**RNA helicase (DHX9), Equus caballus**

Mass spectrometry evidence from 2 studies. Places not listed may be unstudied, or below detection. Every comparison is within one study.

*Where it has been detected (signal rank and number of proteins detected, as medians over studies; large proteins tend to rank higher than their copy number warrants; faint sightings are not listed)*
myofibroblasts  no. 1100 of 3200 (1 study)
deep digital flexor tendon  no. 2400 of 3900 (1 study)
superficial digital flexor tendon  no. 3200 of 4600 (1 study)